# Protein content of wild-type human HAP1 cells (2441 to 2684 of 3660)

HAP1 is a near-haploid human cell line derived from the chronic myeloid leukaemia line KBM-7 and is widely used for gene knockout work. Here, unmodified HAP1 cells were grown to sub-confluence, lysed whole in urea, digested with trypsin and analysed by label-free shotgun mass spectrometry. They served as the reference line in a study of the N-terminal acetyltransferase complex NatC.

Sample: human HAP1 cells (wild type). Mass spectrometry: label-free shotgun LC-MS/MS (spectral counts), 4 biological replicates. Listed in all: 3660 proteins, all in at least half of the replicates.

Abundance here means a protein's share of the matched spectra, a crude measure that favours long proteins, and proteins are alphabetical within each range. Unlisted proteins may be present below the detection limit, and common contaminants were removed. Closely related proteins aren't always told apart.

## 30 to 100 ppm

| symbol | description |
| --- | --- |
| ACAD11 | Acyl-CoA dehydrogenase family member 11 |
| ACTR5 | Actin-related protein 5 |
| ADAM10 | Disintegrin and metalloproteinase domain-containing protein 10 |
| ADISSP | Adipose-secreted signaling protein |
| AFG2A | ATPase family gene 2 protein homolog A |
| AKR1A1 | Aldo-keto reductase family 1 member A1 |
| ALDH16A1 | Aldehyde dehydrogenase family 16 member A1 |
| ALDH6A1 | Methylmalonate-semialdehyde/malonate-semialdehyde dehydrogenase [acylating], mitochondrial |
| ANAPC2 | Anaphase-promoting complex subunit 2 |
| ANAPC5 | Anaphase-promoting complex subunit 5 |
| ARF6 | ADP-ribosylation factor 6 |
| ARHGAP35 | Rho GTPase-activating protein 35 |
| ARID2 | AT-rich interactive domain-containing protein 2 |
| ASCC2 | Activating signal cointegrator 1 complex subunit 2 |
| ATP1B1 | Sodium/potassium-transporting ATPase subunit beta-1 |
| ATP6V0C | V-type proton ATPase 16 kDa proteolipid subunit c |
| ATP6V1G1/ATP6V1G2 | V-type proton ATPase subunit G 1 |
| ATR | Serine/threonine-protein kinase ATR |
| ATXN2 | Ataxin-2 |
| AUP1 | Lipid droplet-regulating VLDL assembly factor AUP1 |
| BABAM1 | BRISC and BRCA1-A complex member 1 |
| BAG3 | BAG family molecular chaperone regulator 3 |
| CBFB | Core-binding factor subunit beta |
| CCDC85C | Coiled-coil domain-containing protein 85C |
| CCNH | Cyclin-H |
| CD63 | CD63 antigen |
| CDK2AP1 | Cyclin-dependent kinase 2-associated protein 1 |
| CDKN2AIPNL | CDKN2AIP N-terminal-like protein |
| CENPQ | Centromere protein Q |
| CERS2 | Ceramide synthase 2 |
| CGGBP1 | CGG triplet repeat-binding protein 1 |
| CHCHD2P9/CHCHD2 | Putative coiled-coil-helix-coiled-coil-helix domain-containing protein CHCHD2P9, mitochondrial |
| CHMP4B | Charged multivesicular body protein 4b |
| CKS1B | Cyclin-dependent kinases regulatory subunit 1 |
| CKS2 | Cyclin-dependent kinases regulatory subunit 2 |
| CLCC1 | Chloride channel CLIC-like protein 1 |
| CLCN5 | H(+)/Cl(-) exchange transporter 5 |
| CLIP1 | CAP-Gly domain-containing linker protein 1 |
| CLN6 | Ceroid-lipofuscinosis neuronal protein 6 |
| CMPK1 | UMP-CMP kinase |
| CMSS1 | Protein CMSS1 |
| COG3 | Conserved oligomeric Golgi complex subunit 3 |
| COMMD1 | COMM domain-containing protein 1 |
| COMMD2 | COMM domain-containing protein 2 |
| COQ6 | Ubiquinone biosynthesis monooxygenase COQ6, mitochondrial |
| COQ9 | Ubiquinone biosynthesis protein COQ9, mitochondrial |
| COTL1 | Coactosin-like protein |
| CPVL | Probable serine carboxypeptidase CPVL |
| CSRP2 | Cysteine and glycine-rich protein 2 |
| CUL2 | Cullin-2 |
| CUSTOS | Protein CUSTOS |
| DAD1 | Dolichyl-diphosphooligosaccharide--protein glycosyltransferase subunit DAD1 |
| DBI | Acyl-CoA-binding protein |
| DCAF1 | DDB1- and CUL4-associated factor 1 |
| DDRGK1 | DDRGK domain-containing protein 1 |
| DHX37 | Probable ATP-dependent RNA helicase DHX37 |
| DHX40 | Probable ATP-dependent RNA helicase DHX40 |
| DIAPH2 | Protein diaphanous homolog 2 |
| DNPH1 | 5-hydroxymethyl-dUMP N-hydrolase |
| DOLPP1 | Dolichyldiphosphatase 1 |
| DPF3/DPF2/KAT6A | Zinc finger protein DPF3 |
| DPH5 | Diphthine methyl ester synthase |
| DYNC1LI2 | Cytoplasmic dynein 1 light intermediate chain 2 |
| DYNLT1 | Dynein light chain Tctex-type 1 |
| EED | Polycomb protein EED |
| EFL1 | Elongation factor-like GTPase 1 |
| EFNB1 | Ephrin-B1 |
| EHMT1 | Histone-lysine N-methyltransferase EHMT1 |
| EIF1B | Eukaryotic translation initiation factor 1b |
| EIF2B5 | Translation initiation factor eIF2B subunit epsilon |
| ELP1 | Elongator complex protein 1 |
| ELP2 | Elongator complex protein 2 |
| ERVK-18/ERVK-19/ERVK-21/… | Endogenous retrovirus group K member 18 Env polyprotein |
| ESX1 | Homeobox protein ESX1 |
| EXOC7 | Exocyst complex component 7 |
| FADD | FAS-associated death domain protein |
| FAHD1 | Oxaloacetate tautomerase FAHD1, mitochondrial |
| FAHD2B/FAHD2A | Oxaloacetate tautomerase FAHD2B, mitochondrial |
| FAIM | Fas apoptotic inhibitory molecule 1 |
| FAM120A2P/FAM120A | Putative uncharacterized protein FAM120A2P |
| FAM210A | Protein FAM210A |
| FAM50A/FAM50B | Protein FAM50A |
| FASTKD1 | FAST kinase domain-containing protein 1, mitochondrial |
| FNTA | Protein farnesyltransferase/geranylgeranyltransferase type-1 subunit alpha |
| GAA | Lysosomal alpha-glucosidase |
| GCDH | Glutaryl-CoA dehydrogenase, mitochondrial |
| GID8 | Glucose-induced degradation protein 8 homolog |
| GINS2 | DNA replication complex GINS protein PSF2 |
| GLA | Alpha-galactosidase A |
| GLB1 | Beta-galactosidase |
| GLIPR2 | Golgi-associated plant pathogenesis-related protein 1 |
| GLOD4 | Glyoxalase domain-containing protein 4 |
| GNG12 | Guanine nucleotide-binding protein G(I)/G(S)/G(O) subunit gamma-12 |
| GNPNAT1 | Glucosamine 6-phosphate N-acetyltransferase |
| GOLPH3L | Golgi phosphoprotein 3-like |
| GPATCH4 | G patch domain-containing protein 4 |
| GPX1 | Glutathione peroxidase 1 |
| GTF2F1 | General transcription factor IIF subunit 1 |
| GTF2H4 | General transcription factor IIH subunit 4 |
| HAGH | Hydroxyacylglutathione hydrolase, mitochondrial |
| HARS2 | Histidine--tRNA ligase, mitochondrial |
| HEATR3 | HEAT repeat-containing protein 3 |
| HMGN1 | Non-histone chromosomal protein HMG-14 |
| HS2ST1 | Heparan sulfate 2-O-sulfotransferase 1 |
| IMPDH1 | Inosine-5'-monophosphate dehydrogenase 1 |
| INTS4 | Integrator complex subunit 4 |
| IRF2BP2 | Interferon regulatory factor 2-binding protein 2 |
| ISCU | Iron-sulfur cluster assembly enzyme ISCU |
| ISG20L2 | Interferon-stimulated 20 kDa exonuclease-like 2 |
| IWS1 | Protein IWS1 homolog |
| KIFBP | KIF-binding protein |
| KLF4/KLF1/KLF6/… | Krueppel-like factor 4 |
| LAMTOR3 | Ragulator complex protein LAMTOR3 |
| LANCL2 | LanC-like protein 2 |
| LASP1 | LIM and SH3 domain protein 1 |
| LRRC40 | Leucine-rich repeat-containing protein 40 |
| LSM4 | U6 snRNA-associated Sm-like protein LSm4 |
| LYN | Tyrosine-protein kinase Lyn |
| LZIC | Protein LZIC |
| MACF1 | Microtubule-actin cross-linking factor 1, isoforms 1/2/3/4/5 |
| MALSU1 | Mitochondrial assembly of ribosomal large subunit protein 1 |
| MAOA | Amine oxidase [flavin-containing] A |
| MCAM | Cell surface glycoprotein MUC18 |
| MECP2 | Methyl-CpG-binding protein 2 |
| MECR | Enoyl-[acyl-carrier-protein] reductase, mitochondrial |
| MED24 | Mediator of RNA polymerase II transcription subunit 24 |
| MEMO1 | Protein MEMO1 |
| MEN1 | Menin |
| MLH1 | DNA mismatch repair protein Mlh1 |
| MLLT11 | Protein AF1q |
| MORC2 | ATPase MORC2 |
| MPG | DNA-3-methyladenine glycosylase |
| MPRIP | Myosin phosphatase Rho-interacting protein |
| MRPL19 | Large ribosomal subunit protein bL19m |
| MRPL30 | Large ribosomal subunit protein uL30m |
| MRPL41 | Large ribosomal subunit protein mL41 |
| MRPL42 | Large ribosomal subunit protein mL42 |
| MRPL49 | Large ribosomal subunit protein mL49 |
| MRPS10 | Small ribosomal subunit protein uS10m |
| MYO5C/MYO5B/MYO5A | Unconventional myosin-Vc |
| NAXE | NAD(P)H-hydrate epimerase |
| NCAPG2 | Condensin-2 complex subunit G2 |
| NDRG3 | Protein NDRG3 |
| NDUFA12 | NADH dehydrogenase [ubiquinone] 1 alpha subcomplex subunit 12 |
| NDUFA2 | NADH dehydrogenase [ubiquinone] 1 alpha subcomplex subunit 2 |
| NDUFS7 | NADH dehydrogenase [ubiquinone] iron-sulfur protein 7, mitochondrial |
| NFU1 | NFU1 iron-sulfur cluster scaffold homolog, mitochondrial |
| NOSIP | Nitric oxide synthase-interacting protein |
| NSA2 | Ribosome biogenesis protein NSA2 homolog |
| NTHL1 | Endonuclease III-like protein 1 |
| NUDT10/NUDT11 | Diphosphoinositol polyphosphate phosphohydrolase 3-alpha |
| OTULIN | Ubiquitin thioesterase otulin |
| PAK1IP1 | p21-activated protein kinase-interacting protein 1 |
| PATL1 | Protein PAT1 homolog 1 |
| PCID2 | PCI domain-containing protein 2 |
| PCK1/PCK2 | Phosphoenolpyruvate carboxykinase, cytosolic [GTP] |
| PCLAF | PCNA-associated factor |
| PCNP | PEST proteolytic signal-containing nuclear protein |
| PDE8A | High affinity cAMP-specific and IBMX-insensitive 3',5'-cyclic phosphodiesterase 8A |
| PDXK | Pyridoxal kinase |
| PFDN4 | Prefoldin subunit 4 |
| PHAX | Phosphorylated adapter RNA export protein |
| PIGU | GPI-anchor transamidase component PIGU |
| PIN4 | Peptidyl-prolyl cis-trans isomerase NIMA-interacting 4 |
| PLA2G4A | Cytosolic phospholipase A2 |
| PLS1 | Plastin-1 |
| PLXNB2 | Plexin-B2 |
| PNMA2 | Paraneoplastic antigen Ma2 |
| POLE | DNA polymerase epsilon catalytic subunit A |
| POLR1H | DNA-directed RNA polymerase I subunit RPA12 |
| POLR3E | DNA-directed RNA polymerase III subunit RPC5 |
| PPP1CC | Serine/threonine-protein phosphatase PP1-gamma catalytic subunit |
| PPP1R7 | Protein phosphatase 1 regulatory subunit 7 |
| PPP3R1/PPP3R2 | Calcineurin subunit B type 1 |
| PPP4R2 | Serine/threonine-protein phosphatase 4 regulatory subunit 2 |
| PRCP | Lysosomal Pro-X carboxypeptidase |
| PREB | Guanine nucleotide-exchange factor SEC12 |
| PRIM2 | DNA primase large subunit |
| PRKAR1A | cAMP-dependent protein kinase type I-alpha regulatory subunit |
| PSMD9 | 26S proteasome non-ATPase regulatory subunit 9 |
| QDPR | Dihydropteridine reductase |
| QSER1 | Glutamine and serine-rich protein 1 |
| QTRT1 | Queuine tRNA-ribosyltransferase catalytic subunit 1 |
| RALGAPA2/RPL26L1 | Ral GTPase-activating protein subunit alpha-2 |
| RBM17 | Splicing factor 45 |
| RDH14 | Retinol dehydrogenase 14 |
| RMND1 | Required for meiotic nuclear division protein 1 homolog |
| RNF126 | E3 ubiquitin-protein ligase RNF126 |
| RPL21 | Large ribosomal subunit protein eL21 |
| RPL35 | Large ribosomal subunit protein uL29 |
| RPS29 | Small ribosomal subunit protein uS14 |
| RRAGC/RRAGD | Ras-related GTP-binding protein C |
| RSPRY1 | RING finger and SPRY domain-containing protein 1 |
| SARS2 | Serine--tRNA ligase, mitochondrial |
| SATB2 | DNA-binding protein SATB2 |
| SDF2 | Stromal cell-derived factor 2 |
| SEPTIN8 | Septin-8 |
| SH3PXD2B | SH3 and PX domain-containing protein 2B |
| SIGMAR1 | Sigma non-opioid intracellular receptor 1 |
| SLC19A1 | Reduced folate transporter |
| SLC25A10 | Mitochondrial dicarboxylate carrier |
| SLC2A1 | Solute carrier family 2, facilitated glucose transporter member 1 |
| SLC33A1 | Acetyl-coenzyme A transporter 1 |
| SLC38A1 | Sodium-coupled neutral amino acid symporter 1 |
| SMARCAD1 | SWI/SNF-related matrix-associated actin-dependent regulator of chromatin subfamily A containing DEAD/H box 1 |
| SNAPIN | SNARE-associated protein Snapin |
| SNUPN | Snurportin-1 |
| SNX12 | Sorting nexin-12 |
| SNX27 | Sorting nexin-27 |
| SNX5 | Sorting nexin-5 |
| SREK1 | Splicing regulatory glutamine/lysine-rich protein 1 |
| SUB1 | Activated RNA polymerase II transcriptional coactivator p15 |
| SULT1A3/SULT1A4/SULT1A1/… | Sulfotransferase 1A3 |
| SUMO2/SUMO4 | Small ubiquitin-related modifier 2 |
| SUPT7L | STAGA complex 65 subunit gamma |
| TAF10 | Transcription initiation factor TFIID subunit 10 |
| TELO2 | Telomere length regulation protein TEL2 homolog |
| TIMM21 | Mitochondrial import inner membrane translocase subunit Tim21 |
| TM9SF4 | Transmembrane 9 superfamily member 4 |
| TMED3 | Transmembrane emp24 domain-containing protein 3 |
| TMED5 | Transmembrane emp24 domain-containing protein 5 |
| TMED7 | Transmembrane emp24 domain-containing protein 7 |
| TMEM41B | Transmembrane protein 41B |
| TOMM7 | Mitochondrial import receptor subunit TOM7 homolog |
| TONSL | Tonsoku-like protein |
| TSR2 | Pre-rRNA-processing protein TSR2 homolog |
| TUBB8 | Tubulin beta-8 chain |
| TYW1 | S-adenosyl-L-methionine-dependent tRNA 4-demethylwyosine synthase TYW1 |
| UCHL3 | Ubiquitin carboxyl-terminal hydrolase isozyme L3 |
| USP19 | Ubiquitin carboxyl-terminal hydrolase 19 |
| USP34 | Ubiquitin carboxyl-terminal hydrolase 34 |
| USP46 | Ubiquitin carboxyl-terminal hydrolase 46 |
| VPS18 | Vacuolar protein sorting-associated protein 18 homolog |
| VPS33A | Vacuolar protein sorting-associated protein 33A |
| VPS4B | Vacuolar protein sorting-associated protein 4B |
| VPS51 | Vacuolar protein sorting-associated protein 51 homolog |
| VTA1 | Vacuolar protein sorting-associated protein VTA1 homolog |
| WASHC5 | WASH complex subunit 5 |
| XPO6 | Exportin-6 |
| ZFP91/ZNF692 | E3 ubiquitin-protein ligase ZFP91 |
| ZNF598 | E3 ubiquitin-protein ligase ZNF598 |
| ZNF687 | Zinc finger protein 687 |
| ZWILCH | Protein zwilch homolog |
| ZWINT | Outer kinetochore KNL1 complex subunit ZWINT |